Title: VAC14 Protein VAC14 homolog in Arabidopsis thaliana [Q9ZU97]

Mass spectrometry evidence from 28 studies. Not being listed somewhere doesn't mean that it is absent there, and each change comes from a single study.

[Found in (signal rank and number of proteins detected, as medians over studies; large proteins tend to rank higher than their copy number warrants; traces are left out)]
mature pollen: #1300 of 3700 (1 study)
seed: #2200 of 7800 (1 study)
leaf epidermis (Arabidopsis thaliana with Fusarium graminearum): #1700 of 3600 (1 study)
root: #2400 of 6600 (5 studies, 1300 to 3600)
cell suspension culture: #2100 of 4800 (1 study)
leaf epidermis: #1900 of 3700 (1 study)
whole plant: #2300 of 4600 (3 studies, 2100 to 2300)
cultured cells: #2100 of 3500 (3 studies, 1400 to 2600)
seedling: #2700 of 5100 (8 studies, middle half 2100 to 2800)
rosette: #2700 of 4600 (2 studies, 1800 to 3600)
shoot: #3400 of 5200 (4 studies, 2600 to 4100)

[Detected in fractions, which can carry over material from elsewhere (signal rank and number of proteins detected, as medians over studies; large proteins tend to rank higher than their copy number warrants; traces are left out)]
cultured cells, clathrin-coated vesicles: #92 of 3400 (1 study)
seed, polysomes: #1500 of 6400 (1 study)

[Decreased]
carbon starvation vs control with carbon, in atg7 knockout, in Arabidopsis thaliana plants: 1.6-fold (n=4)
carbon starvation vs control with carbon, in atg8 nine-gene mutant, in Arabidopsis thaliana plants: 3.3-fold (n=4)

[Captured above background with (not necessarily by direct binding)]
TurboID-YFP-LTI6b pull-down vs untagged rhm1-1 background, in streptavidin pull-downs from biotin-treated rhm1-1 mutant seedlings expressing TurboID-YFP-LTI6b vs streptavidin pull-downs from biotin-treated rhm1-1 mutant seedlings without TurboID construct: 4.8-fold (n=3)
5PCP-InsP5 bead pull-down vs control beads, in shoots of 3-week-old Arabidopsis thaliana seedlings: quantified only in InsP7 analog beads (n=2)